## Mus musculus Pgc (Gastricsin) [Q9D7R7]

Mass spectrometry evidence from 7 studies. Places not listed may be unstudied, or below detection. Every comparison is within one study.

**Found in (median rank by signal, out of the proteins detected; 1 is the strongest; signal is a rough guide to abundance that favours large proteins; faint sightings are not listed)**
* stomach | rank 40 of 7700 (3 studies, 2 to 340)
* gastric epithelial cells | rank 120 of 4400 (1 study)
* urine | rank 420 of 640 (3 studies, 320 to 440)

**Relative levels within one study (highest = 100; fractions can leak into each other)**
* stomach 100